Gli (FI18641p1), Drosophila melanogaster [Q7KT70]

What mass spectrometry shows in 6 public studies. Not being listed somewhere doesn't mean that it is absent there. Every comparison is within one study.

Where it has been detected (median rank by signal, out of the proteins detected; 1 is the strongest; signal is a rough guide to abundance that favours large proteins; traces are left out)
* head; no. 1800 of 5300 (3 studies, 1600 to 2600)
* prepupa; no. 3500 of 6900 (1 study)

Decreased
* indirect flight muscles of adult Drosophila melanogaster; salm knockdown vs wild type: 1.9-fold (n=2)

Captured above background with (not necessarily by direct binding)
* streptavidin pull-downs of biotinylated proteins from flies with pan-neuronal expression of TurboID-Rab2; active TurboID-Rab2 Q65L vs inactive TurboID-Rab2 S20N: 3.3-fold (n=4)